## AOC3 Amine oxidase in Cavia porcellus [H0VLQ1]

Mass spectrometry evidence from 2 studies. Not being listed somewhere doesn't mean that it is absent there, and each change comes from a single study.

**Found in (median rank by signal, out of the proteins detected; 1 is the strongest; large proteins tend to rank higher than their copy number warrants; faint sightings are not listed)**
  sclera — rank 350 of 6100 (1 study)
  choroid — rank 370 of 6700 (1 study)
  cochlea — rank 600 of 1300 (1 study)